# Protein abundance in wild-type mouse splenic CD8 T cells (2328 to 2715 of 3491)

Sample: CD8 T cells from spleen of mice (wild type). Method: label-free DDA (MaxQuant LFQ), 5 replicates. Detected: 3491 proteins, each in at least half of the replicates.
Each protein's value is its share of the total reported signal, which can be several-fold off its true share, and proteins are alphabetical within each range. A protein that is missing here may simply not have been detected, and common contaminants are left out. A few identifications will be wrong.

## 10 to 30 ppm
  1810009A15Rik Uncharacterized protein C11orf98 homolog [Q9D937]
  9930111J21Rik1 RIKEN cDNA 9930111J21 gene 1 [Q5SVP0]
  Abcb1a/Abcb1b ATP-dependent translocase ABCB1 [P21447]
  Abcf3 ATP-binding cassette sub-family F member 3 [Q8K268]
  Abraxas2 BRISC complex subunit Abraxas 2 [Q3TCJ1]
  Acaca Acetyl-CoA carboxylase 1 [Q5SWU9]
  Acad8 Isobutyryl-CoA dehydrogenase, mitochondrial [Q9D7B6]
  Acadsb Short/branched chain specific acyl-CoA dehydrogenase, mitochondrial [Q9DBL1]
  Acap2 Arf-GAP with coiled-coil, ANK repeat and PH domain-containing protein 2 [Q6ZQK5]
  Acox3 Peroxisomal acyl-coenzyme A oxidase 3 [Q9EPL9]
  Acsl4 Long-chain-fatty-acid--CoA ligase 4 [Q9QUJ7]
  Adi1 Acireductone dioxygenase [Q99JT9]
  Ak3 GTP:AMP phosphotransferase AK3, mitochondrial [Q9WTP7]
  Alg2 Alpha-1,3/1,6-mannosyltransferase ALG2 [Q9DBE8]
  Angel2 Protein angel homolog 2 [Q8K1C0]
  Ankhd1 Ankyrin repeat and KH domain-containing 1 [E9Q1M6]
  Ap1s1 AP-1 complex subunit sigma-1A [P61967]
  Ap3m1 AP-3 complex subunit mu-1 [Q9JKC8]
  Ap3s1 AP-3 complex subunit sigma-1 [Q9DCR2]
  Apaf1 Apoptotic protease-activating factor 1 [O88879]
  Arfgap1 ADP-ribosylation factor GTPase-activating protein 1 [Q9EPJ9]
  Arfrp1 ADP-ribosylation factor-related protein 1 [Q8BXL7]
  Arl8b ADP-ribosylation factor-like protein 8B [Q9CQW2]
  Armc8 Armadillo repeat-containing protein 8 [Q9DBR3]
  Arrb1 Beta-arrestin-1 [Q8BWG8]
  Atf7ip Activating transcription factor 7-interacting protein 1 [Q7TT18]
  Atp11b Phospholipid-transporting ATPase IF [Q6DFW5]
  Atp1b1 Sodium/potassium-transporting ATPase subunit beta-1 [P14094]
  Atp2b1 Plasma membrane calcium-transporting ATPase 1 [G5E829]
  Atp5me ATP synthase F(0) complex subunit e, mitochondrial [Q06185]
  Aup1 Lipid droplet-regulating VLDL assembly factor AUP1 [P70295]
  Babam1 BRISC and BRCA1-A complex member 1 [Q3UI43]
  Bcl2l13 Bcl-2-like protein 13 [P59017]
  Btaf1 B-TFIID TATA-box-binding protein-associated factor 1 [E9QAE3]
  Camk1d Calcium/calmodulin-dependent protein kinase type 1D [Q8BW96]
  Ccnk Cyclin-K [O88874]
  Cd2bp2 CD2 antigen cytoplasmic tail-binding protein 2 [Q9CWK3]
  Cd44 Link domain-containing protein [Q3TLT9]
  Cd6 T-cell differentiation antigen CD6 [Q61003]
  Cdc23 Cell division cycle protein 23 homolog [Q8BGZ4]
  Cdk5rap3 CDK5 regulatory subunit-associated protein 3 [Q99LM2]
  Cebpz CCAAT/enhancer-binding protein zeta [P53569]
  Chtop Chromatin target of PRMT1 protein [Q9CY57]
  Clasp2 CLIP-associating protein 2 [Q8BRT1]
  Clec2d C-type lectin domain family 2 member D [Q91V08]
  Clp1 Polyribonucleotide 5'-hydroxyl-kinase Clp1 [Q99LI9]
  Clptm1l Lipid scramblase CLPTM1L [Q8BXA5]
  Cnot2 CCR4-NOT transcription complex subunit 2 [Q8C5L3]
  Coasy Bifunctional coenzyme A synthase [Q9DBL7]
  Comt Catechol O-methyltransferase [O88587]
  Comtd1 Catechol O-methyltransferase domain-containing protein 1 [Q8BIG7]
  Copg2 Coatomer subunit gamma-2 [Q9QXK3]
  Ctsl Procathepsin L [P06797]
  Ctu2 Cytoplasmic tRNA 2-thiolation protein 2 [Q3U308]
  Cwc27 Spliceosome-associated protein CWC27 homolog [Q3TKY6]
  Cxxc1 CXXC-type zinc finger protein 1 [Q9CWW7]
  Cyb5b Cytochrome b5 type B [Q9CQX2]
  Cyria CYFIP-related Rac1 interactor A [Q8BHZ0]
  Cytip Cytohesin-interacting protein [Q91VY6]
  Dcaf7 DDB1- and CUL4-associated factor 7 [P61963]
  Dcaf8 DDB1- and CUL4-associated factor 8 [Q8N7N5]
  Dcp1a mRNA-decapping enzyme 1A [Q91YD3]
  Ddrgk1 DDRGK domain-containing protein 1 [Q80WW9]
  Ddx31 ATP-dependent DNA helicase DDX31 [Q6NZQ2]
  Decr1 2,4-dienoyl-CoA reductase [(3E)-enoyl-CoA-producing], mitochondrial [Q9CQ62]
  Denr Density-regulated protein [Q9CQJ6]
  Derl1 Derlin-1 [Q99J56]
  Dhfr Dihydrofolate reductase [P00375]
  Dhx37 DEAH (Asp-Glu-Ala-His) box polypeptide 37 [Q6NZL1]
  Dhx58 ATP-dependent RNA helicase DHX58 [Q99J87]
  Dis3l2 DIS3-like exonuclease 2 [Q8CI75]
  Dmap1 DNA methyltransferase 1-associated protein 1 [Q9JI44]
  Dok2 Docking protein 2 [O70469]
  Dpp7 Dipeptidyl peptidase 2 [Q9ET22]
  Dynlrb1 Dynein light chain roadblock-type 1 [P62627]
  Ech1 Delta(3,5)-Delta(2,4)-dienoyl-CoA isomerase, mitochondrial [O35459]
  Eci2 Enoyl-CoA delta isomerase 2 [Q9WUR2]
  Ecsit Evolutionarily conserved signaling intermediate in Toll pathway, mitochondrial [Q9QZH6]
  Eef1akmt1 EEF1A lysine methyltransferase 1 [Q9CY45]
  Eloa Elongin-A [Q8CB77]
  Elovl1 Very long chain fatty acid elongase 1 [Q9JLJ5]
  Emb Embigin [P21995]
  Emc3 ER membrane protein complex subunit 3 [Q99KI3]
  Emc7 Endoplasmic reticulum membrane protein complex subunit 7 [Q9EP72]
  Engase Cytosolic endo-beta-N-acetylglucosaminidase [Q8BX80]
  Eno3 Beta-enolase [P21550]
  Enoph1 Enolase-phosphatase E1 [Q8BGB7]
  Ep400 E1A-binding protein p400 [Q8CHI8]
  Eri1 3'-5' exoribonuclease 1 [Q7TMF2]
  Erlin2 Erlin-2 [Q8BFZ9]
  Esf1 ESF1 homolog [Q3V1V3]
  Ethe1 Persulfide dioxygenase ETHE1, mitochondrial [Q9DCM0]
  Exoc2 Exocyst complex component 2 [Q9D4H1]
  Exog Nuclease EXOG, mitochondrial [Q8C163]
  Exosc6 Exosome complex component MTR3 [Q8BTW3]
  Ezh1 Histone-lysine N-methyltransferase EZH1 [P70351]
  Faf1 FAS-associated factor 1 [P54731]
  Fam107b Protein FAM107B [Q3TGF2]
  Fam50a/Fam50b Protein FAM50A [Q9WV03]
  Fdps Farnesyl pyrophosphate synthase [Q920E5]
  Fhod1 FH1/FH2 domain-containing protein 1 [Q6P9Q4]
  Fli1 Friend leukemia integration 1 transcription factor [P26323]
  Fmr1 Fragile X messenger ribonucleoprotein 1 [P35922]
  Fnbp4 Formin-binding protein 4 [Q6ZQ03]
  Fnta Protein farnesyltransferase/geranylgeranyltransferase type-1 subunit alpha [Q61239]
  Foxo1 Forkhead box protein O1 [Q9R1E0]
  Fsaf1 40S small subunit processome assembly factor 1 [Q8CIL4]
  Fubp3 Far upstream element (FUSE)-binding protein 3 [A2AJ72]
  Fyttd1 UAP56-interacting factor [Q91Z49]
  Gaa Lysosomal alpha-glucosidase [P70699]
  Galnt2 Polypeptide N-acetylgalactosaminyltransferase 2 [Q6PB93]
  Gatd1 Glutamine amidotransferase-like class 1 domain-containing protein 1 [Q8BFQ8]
  Gcdh Glutaryl-CoA dehydrogenase, mitochondrial [Q60759]
  Gfm2 Ribosome-releasing factor 2, mitochondrial [Q8R2Q4]
  Gigyf2 GRB10-interacting GYF protein 2 [Q6Y7W8]
  Gmeb1 Glucocorticoid modulatory element-binding protein 1 [Q9JL60]
  Gmeb2 Glucocorticoid modulatory element-binding protein 2 [P58929]
  Gne Bifunctional UDP-N-acetylglucosamine 2-epimerase/N-acetylmannosamine kinase [Q91WG8]
  Golph3 Golgi phosphoprotein 3 [Q9CRA5]
  Gpatch8 G patch domain-containing protein 8 [A2A6A1]
  Gtf2e1 General transcription factor IIE subunit 1 [Q9D0D5]
  Gtf3c1 General transcription factor 3C polypeptide 1 [Q8K284]
  Gtf3c4 General transcription factor 3C polypeptide 4 [Q8BMQ2]
  Hagh Hydroxyacylglutathione hydrolase, mitochondrial [Q99KB8]
  Heatr5b HEAT repeat-containing protein 5B [Q8C547]
  Hectd3 E3 ubiquitin-protein ligase HECTD3 [Q3U487]
  Helz2 3'-5' exoribonuclease HELZ2 [E9QAM5]
  Hibadh 3-hydroxyisobutyrate dehydrogenase, mitochondrial [Q99L13]
  Hsd17b8 (3R)-3-hydroxyacyl-CoA dehydrogenase [P50171]
  Hspa4l Heat shock 70 kDa protein 4L [P48722]
  Htatip2 Protein HTATIP2 [Q9Z2G9]
  Htt Huntingtin [P42859]
  Ints10 Integrator complex subunit 10 [Q8K2A7]
  Ints11 Integrator complex subunit 11 [Q9CWS4]
  Ints4 Integrator complex subunit 4 [Q8CIM8]
  Irf9 Interferon regulatory factor 9 [Q61179]
  Itk Tyrosine-protein kinase ITK/TSK [Q03526]
  Itprip Inositol 1,4,5-trisphosphate receptor-interacting protein [Q3TNL8]
  Kdm3b Lysine-specific demethylase 3B [Q6ZPY7]
  Keap1 Kelch-like ECH-associated protein 1 [Q9Z2X8]
  Klc1 Kinesin light chain 1 [E9Q7C9]
  Leo1 RNA polymerase-associated protein LEO1 [Q5XJE5]
  Lime1 Lck-interacting transmembrane adapter 1 [Q9EQR5]
  Lnpk Endoplasmic reticulum junction formation protein lunapark [Q7TQ95]
  Lsm5 U6 snRNA-associated Sm-like protein LSm5 [P62322]
  Lsm7 U6 snRNA-associated Sm-like protein LSm7 [Q9CQQ8]
  Luc7l Putative RNA-binding protein Luc7-like 1 [Q9CYI4]
  Magt1 Dolichyl-diphosphooligosaccharide--protein glycosyltransferase subunit MAGT1 [Q9CQY5]
  Mak16 Protein MAK16 homolog [Q8BGS0]
  Map2k3 Dual specificity mitogen-activated protein kinase kinase 3 [O09110]
  Map2k4 Dual specificity mitogen-activated protein kinase kinase 4 [P47809]
  Mapk3 Mitogen-activated protein kinase 3 [Q63844]
  Mapk9 Mitogen-activated protein kinase 9 [Q9WTU6]
  Mapre2 Microtubule-associated protein RP/EB family member 2 [Q8R001]
  Max Protein max [P28574]
  Mbd1 Methyl-CpG-binding domain protein 1 [Q9Z2E2]
  Mboat7 Membrane-bound acylglycerophosphatidylinositol O-acyltransferase MBOAT7 [Q8CHK3]
  Mccc2 Methylcrotonoyl-CoA carboxylase beta chain, mitochondrial [Q3ULD5]
  Mcm3ap Germinal-center associated nuclear protein [Q9WUU9]
  Mcpt4 Mast cell protease 4 [P21812]
  Mepce 7SK snRNA methylphosphate capping enzyme [Q8K3A9]
  Mettl26 Methyltransferase-like 26 [Q9DCS2]
  Mien1 Migration and invasion enhancer 1 [Q9CQ86]
  Mmtag2 Multiple myeloma tumor-associated protein 2 homolog [Q99LX5]
  Mmut Methylmalonyl-CoA mutase, mitochondrial [P16332]
  Mnat1 CDK-activating kinase assembly factor MAT1 [P51949]
  Mocs3 Adenylyltransferase and sulfurtransferase MOCS3 [A2BDX3]
  Morf4l1 Mortality factor 4-like protein 1 [P60762]
  Mpi Mannose-6-phosphate isomerase [Q924M7]
  Mpp1 55 kDa erythrocyte membrane protein [P70290]
  Mrpl19 Large ribosomal subunit protein bL19m [Q9D338]
  Mrpl37 Large ribosomal subunit protein mL37 [Q921S7]
  Mrpl39 Large ribosomal subunit protein mL39 [Q9JKF7]
  Mrps27 Small ribosomal subunit protein mS27 [Q8BK72]
  Ms4a4b Chandra protein [Q9ES61]
  Mtco1 Cytochrome c oxidase subunit 1 [P00397]
  Mthfs 5-formyltetrahydrofolate cyclo-ligase [Q9D110]
  Mtif2 Translation initiation factor IF-2, mitochondrial [Q91YJ5]
  Mtnd4 NADH-ubiquinone oxidoreductase chain 4 [P03911]
  Mtnd5 NADH-ubiquinone oxidoreductase chain 5 [P03921]
  Mtr Methionine synthase [A6H5Y3]
  Mug1 Murinoglobulin-1 [P28665]
  Mvb12a Multivesicular body subunit 12A [Q78HU3]
  Myd88 Myeloid differentiation primary response protein MyD88 [P22366]
  Naa25 N-alpha-acetyltransferase 25, NatB auxiliary subunit [Q8BWZ3]
  Naa40 N-alpha-acetyltransferase 40 [Q8VE10]
  Naa50 N-alpha-acetyltransferase 50 [Q6PGB6]
  Ncf1 Neutrophil cytosol factor 1 [Q09014]
  Ndufv3 Uncharacterized protein [Q3U422]
  Nedd4 E3 ubiquitin-protein ligase NEDD4 [P46935]
  Nedd8 Ubiquitin-like protein NEDD8 [P29595]
  Nelfb Negative elongation factor B [Q8C4Y3]
  Nelfe Negative elongation factor E [P19426]
  Nfu1 NFU1 iron-sulfur cluster scaffold homolog, mitochondrial [Q9QZ23]
  Nfyc Nuclear transcription factor Y subunit gamma [P70353]
  Nif3l1 NIF3-like protein 1 [Q9EQ80]
  Nipsnap2 Protein NipSnap homolog 2 [O55126]
  Nisch Nischarin [Q80TM9]
  Nme3 Nucleoside diphosphate kinase 3 [Q9WV85]
  Noc3l Nucleolar complex protein 3 homolog [Q8VI84]
  Nol12 Nucleolar protein 12 [Q8BG17]
  Nomo1 BOS complex subunit NOMO1 [Q6GQT9]
  Nop9 Nucleolar protein 9 [Q8BMC4]
  Nr3c1 Glucocorticoid receptor [P06537]
  Nsdhl Sterol-4-alpha-carboxylate 3-dehydrogenase, decarboxylating [Q9R1J0]
  Ntan1 Protein N-terminal asparagine amidohydrolase [Q64311]
  Nudcd3 NudC domain-containing protein 3 [Q8R1N4]
  Nxt1/Nxt2 NTF2-related export protein 1 [Q9QZV9]
  Oga Protein O-GlcNAcase [Q9EQQ9]
  Ogfr Opioid growth factor receptor [Q99PG2]
  Osbpl11 Oxysterol-binding protein-related protein 11 [Q8CI95]
  Pacsin1 Protein kinase C and casein kinase substrate in neurons protein 1 [Q61644]
  Papss1 Bifunctional 3'-phosphoadenosine 5'-phosphosulfate synthase 1 [Q60967]
  Parp10 Protein mono-ADP-ribosyltransferase PARP10 [Q8CIE4]
  Pars2 Probable proline--tRNA ligase, mitochondrial [Q8CFI5]
  Pbdc1 Protein PBDC1 [Q9D0B6]
  Pbrm1 Protein polybromo-1 [Q8BSQ9]
  Pck2 Phosphoenolpyruvate carboxykinase [GTP], mitochondrial [Q8BH04]
  Pcyox1 Prenylcysteine oxidase 1 [Q9CQF9]
  Pdpk1 3-phosphoinositide-dependent protein kinase 1 [Q9Z2A0]
  Pdpr Pyruvate dehydrogenase phosphatase regulatory subunit, mitochondrial [Q7TSQ8]
  Pdxp Chronophin [P60487]
  Pfkfb3 6-phosphofructo-2-kinase/fructose-2,6-biphosphatase 3 [A0A0A6YY64]
  Pgm2l1 Glucose 1,6-bisphosphate synthase [Q8CAA7]
  Pgm3 Phosphoacetylglucosamine mutase [Q9CYR6]
  Pgrmc2 Membrane-associated progesterone receptor component 2 [Q80UU9]
  Phf2 Lysine-specific demethylase PHF2 [Q9WTU0]
  Phf23 PHD finger protein 23 [Q8BSN5]
  Phip PH-interacting protein [Q8VDD9]
  Pigk GPI-anchor transamidase [Q9CXY9]
  Pigt GPI-anchor transamidase component PIGT [Q8BXQ2]
  Pigu GPI-anchor transamidase component PIGU [Q8K358]
  Pik3c3 Phosphatidylinositol 3-kinase catalytic subunit type 3 [Q6PF93]
  Pin1 Peptidyl-prolyl cis-trans isomerase NIMA-interacting 1 [Q9QUR7]
  Pip4k2b Phosphatidylinositol 5-phosphate 4-kinase type-2 beta [Q80XI4]
  Pitpnm1 Membrane-associated phosphatidylinositol transfer protein 1 [O35954]
  Pnpo Pyridoxine-5'-phosphate oxidase [Q91XF0]
  Pogz Pogo transposable element with ZNF domain [Q8BZH4]
  Polb DNA polymerase beta [Q8K409]
  Pold2 DNA polymerase delta subunit 2 [O35654]
  Polr1a DNA-directed RNA polymerase I subunit RPA1 [O35134]
  Polr1g DNA-directed RNA polymerase I subunit RPA34 [Q76KJ5]
  Pon2 Serum paraoxonase/arylesterase 2 [Q62086]
  Ppcs Phosphopantothenate--cysteine ligase [Q8VDG5]
  Ppip5k2 Inositol hexakisphosphate and diphosphoinositol-pentakisphosphate kinase 2 [Q6ZQB6]
  Ppm1a Protein phosphatase 1A [P49443]
  Ppm1f Protein phosphatase 1F [Q8CGA0]
  Ppox Protoporphyrinogen oxidase [P51175]
  Ppp1r10 Serine/threonine-protein phosphatase 1 regulatory subunit 10 [Q80W00]
  Ppp1r11 E3 ubiquitin-protein ligase PPP1R11 [Q8K1L5]
  Ppp3ca Protein phosphatase 3 catalytic subunit alpha [P63328]
  Ppp4c Serine/threonine-protein phosphatase 4 catalytic subunit [P97470]
  Ppt1 Palmitoyl-protein thioesterase 1 [O88531]
  Prcp Lysosomal Pro-X carboxypeptidase [Q7TMR0]
  Prkab1 5'-AMP-activated protein kinase subunit beta-1 [Q9R078]
  Prpf38a Pre-mRNA-splicing factor 38A [Q4FK66]
  Psd4 PH and SEC7 domain-containing protein 4 [Q8BLR5]
  Psmg2 Proteasome assembly chaperone 2 [Q9EST4]
  Psph Phosphoserine phosphatase [Q99LS3]
  Ptcd3 Small ribosomal subunit protein mS39 [Q14C51]
  Ptp4a2/Ptp4a1 Protein tyrosine phosphatase type IVA 2 [O70274]
  Ptrh2 Peptidyl-tRNA hydrolase 2, mitochondrial [Q8R2Y8]
  Pus7l Pseudouridylate synthase PUS7L [Q8CE46]
  Pxn Paxillin [Q8VI36]
  Q8VE95 UPF0598 protein C8orf82 homolog
  Rabif Guanine nucleotide exchange factor MSS4 [Q91X96]
  Rars2 Probable arginine--tRNA ligase, mitochondrial [Q3U186]
  Rassf5 Ras association domain-containing protein 5 [Q5EBH1]
  Rbck1 RanBP-type and C3HC4-type zinc finger-containing protein 1 [Q9WUB0]
  Rbm34 RNA-binding protein 34 [Q8C5L7]
  Rbm7 RNA-binding protein 7 [Q9CQT2]
  Rbx1 E3 ubiquitin-protein ligase RBX1 [P62878]
  Rfc2 Replication factor C subunit 2 [Q9WUK4]
  Rfx1 MHC class II regulatory factor RFX1 [P48377]
  Rgs3 Regulator of G-protein signaling 3 [Q9DC04]
  Rheb GTP-binding protein Rheb [Q921J2]
  Rin3 Ras and Rab interactor 3 [P59729]
  Riox1 Ribosomal oxygenase 1 [Q9JJF3]
  Ripk1 Receptor-interacting serine/threonine-protein kinase 1 [Q60855]
  Rnaseh2a Ribonuclease H2 subunit A [Q9CWY8]
  Rnf20 E3 ubiquitin-protein ligase BRE1A [Q5DTM8]
  Rnf40 E3 ubiquitin-protein ligase BRE1B [Q3U319]
  Rpa3 Replication protein A 14 kDa subunit [Q9CQ71]
  Rpia Ribose-5-phosphate isomerase [P47968]
  Rps6ka5 Ribosomal protein S6 kinase alpha-5 [Q8C050]
  Rragc/Rragd Ras-related GTP-binding protein C [Q99K70]
  Rrp1 Ribosomal RNA processing protein 1 homolog A [P56183]
  Rrp8 Ribosomal RNA-processing protein 8 [Q9DB85]
  Rrs1 Ribosome biogenesis regulatory protein homolog [Q9CYH6]
  Rtn4 Reticulon-4 [Q99P72]
  Sap130 Histone deacetylase complex subunit SAP130 [Q8BIH0]
  Sars2 Serine--tRNA ligase, mitochondrial [Q9JJL8]
  Scaf4 SR-related and CTD-associated factor 4 [Q7TSH6]
  Sec63 Translocation protein SEC63 homolog [Q8VHE0]
  Selenoo Protein adenylyltransferase SelO, mitochondrial [Q9DBC0]
  Setd7 Histone-lysine N-methyltransferase SETD7 [Q8VHL1]
  Slc25a51 Mitochondrial nicotinamide adenine dinucleotide transporter SLC25A51 [Q5HZI9]
  Slfn5 Schlafen family member 5 [Q8CBA2]
  Smarcd1 SWI/SNF-related matrix-associated actin-dependent regulator of chromatin subfamily D member 1 [Q61466]
  Sp1 Transcription factor Sp1 [O89090]
  Sp3 Transcription factor Sp3 [O70494]
  Spag7 Sperm-associated antigen 7 [Q7TNE3]
  Spryd4 SPRY domain-containing protein 4 [Q91WK1]
  Srd5a3 Polyprenal reductase [Q9WUP4]
  Srek1 Splicing regulatory glutamine/lysine-rich protein 1 [Q8BZX4]
  Srp19 Signal recognition particle 19 kDa protein [Q9D7A6]
  Srp9 Signal recognition particle 9 kDa protein [P49962]
  Srpra Signal recognition particle receptor subunit alpha [Q9DBG7]
  Srsf9 Serine/arginine-rich splicing factor 9 [Q9D0B0]
  Stambp STAM-binding protein [Q9CQ26]
  Stap1 Signal-transducing adaptor protein 1 [Q9JM90]
  Steep1 STING ER exit protein [Q8VDP2]
  Strn3 Striatin-3 [Q9ERG2]
  Strn4 Striatin-4 [P58404]
  Sugp1 SURP and G-patch domain-containing protein 1 [Q8CH02]
  Supv3l1 ATP-dependent RNA helicase SUPV3L1, mitochondrial [Q80YD1]
  Surf1 Surfeit locus protein 1 [P09925]
  Suz12 Polycomb protein Suz12 [Q80U70]
  Taf6 Transcription initiation factor TFIID subunit 6 [Q62311]
  Tbcc Tubulin-specific chaperone C [Q8VCN9]
  Tbl1x F-box-like/WD repeat-containing protein TBL1X [Q9QXE7]
  Tbl2 Transducin beta-like protein 2 [Q9R099]
  Terf2ip Telomeric repeat-binding factor 2-interacting protein 1 [Q91VL8]
  Thoc1 THO complex subunit 1 [Q8R3N6]
  Thumpd2 U6 snRNA (guanine-N(2))-methyltransferase THUMPD2 [Q9CZB3]
  Timm23 Mitochondrial import inner membrane translocase subunit Tim23 [Q9WTQ8]
  Tma16 Translation machinery-associated protein 16 [Q9CR02]
  Tma7 Translation machinery-associated protein 7 [Q8K003]
  Tmx4 Thioredoxin-related transmembrane protein 4 [Q8C0L0]
  Tnik Traf2 and NCK-interacting protein kinase [P83510]
  Tnpo3 Transportin-3 [Q6P2B1]
  Tpd52l2 Tumor protein D54 [Q9CYZ2]
  Tra2a Transformer-2 protein homolog alpha [Q6PFR5]
  Trac T-cell receptor alpha chain constant [P01849]
  Tram1 Translocating chain-associated membrane protein 1 [Q91V04]
  Trappc11 Trafficking protein particle complex subunit 11 [B2RXC1]
  Trappc4 Trafficking protein particle complex subunit 4 [Q9ES56]
  Trappc8 Trafficking protein particle complex 8 [A0A286YCX6]
  Trim12c Uncharacterized protein [Q8CHU6]
  Trim25 E3 ubiquitin/ISG15 ligase TRIM25 [Q61510]
  Trim56 E3 ubiquitin-protein ligase TRIM56 [Q80VI1]
  Trmt10c tRNA methyltransferase 10 homolog C [Q3UFY8]
  Trmt1l tRNA (guanine(27)-N(2))-dimethyltransferase [A2RSY6]
  Tspo Translocator protein [P50637]
  Tubgcp2 Gamma-tubulin complex component 2 [Q921G8]
  Tut7 Terminal uridylyltransferase 7 [Q5BLK4]
  Twf1 Twinfilin-1 [Q91YR1]
  Txnl4a Thioredoxin-like protein 4A [P83877]
  Uba5 Ubiquitin-like modifier-activating enzyme 5 [Q8VE47]
  Ubac2 Ubiquitin-associated domain-containing protein 2 [Q8R1K1]
  Ube2g1 Ubiquitin-conjugating enzyme E2 G1 [P62254]
  Ube2z Ubiquitin-conjugating enzyme E2 Z [Q3UE37]
  Ublcp1 Ubiquitin-like domain-containing CTD phosphatase 1 [Q8BGR9]
  Ubr2 E3 ubiquitin-protein ligase UBR2 [Q6WKZ8]
  Ubr5 E3 ubiquitin-protein ligase UBR5 [Q80TP3]
  Unc119b Protein unc-119 homolog B [Q8C4B4]
  Upf2 Regulator of nonsense transcripts 2 [A2AT37]
  Usp19 Ubiquitin carboxyl-terminal hydrolase 19 [Q3UJD6]
  Usp48 Ubiquitin carboxyl-terminal hydrolase 48 [Q3V0C5]
  Usp8 Ubiquitin carboxyl-terminal hydrolase 8 [Q80U87]
  Vars2 Valine--tRNA ligase, mitochondrial [Q3U2A8]
  Vat1 Synaptic vesicle membrane protein VAT-1 homolog [Q62465]
  Virma Protein virilizer homolog [A2AIV2]
  Vps11 Vacuolar protein sorting-associated protein 11 homolog [Q91W86]
  Vps13a Intermembrane lipid transfer protein VPS13A [Q5H8C4]
  Vps16 Vacuolar protein sorting-associated protein 16 homolog [Q920Q4]
  Vps26a Vacuolar protein sorting-associated protein 26A [P40336]
  Vps26c Vacuolar protein sorting-associated protein 26C [O35075]
  Vps33b Vacuolar protein sorting-associated protein 33B [P59016]
  Vps35l VPS35 endosomal protein-sorting factor-like [Q8BWQ6]
  Vps4a Vacuolar protein sorting-associated protein 4A [Q8VEJ9]
  Wdr37 WD repeat-containing protein 37 [Q8CBE3]
  Wdr4 tRNA (guanine-N(7)-)-methyltransferase non-catalytic subunit WDR4 [Q9EP82]
  Wdr55 WD repeat-containing protein 55 [Q9CX97]
  Wdr89 WD repeat-containing protein 89 [Q9D0R9]
  Wtap Pre-mRNA-splicing regulator WTAP [Q9ER69]
  Xpnpep3 Xaa-Pro aminopeptidase 3 [B7ZMP1]
  Xpo4 Exportin-4 [Q9ESJ0]
  Xrn1 5'-3' exoribonuclease 1 [P97789]
  Yars2 Tyrosine--tRNA ligase, mitochondrial [Q8BYL4]
  Ylpm1 YLP motif-containing protein 1 [Q9R0I7]
  Ythdc1 YTH domain-containing protein 1 [E9Q5K9]
  Zfp82/Zfp14 Zinc finger protein 82 [Q6P9Y7]
  Zgpat Zinc finger CCCH-type with G patch domain-containing protein [Q8VDM1]
  Zmat2 Zinc finger matrin-type protein 2 [Q9CPW7]
  Zmynd8 Zinc finger, MYND-type-containing 8 [Q3UH28]
  Znf326 DBIRD complex subunit ZNF326 [O88291]
  Znf593 Zinc finger protein 593 [Q9DB42]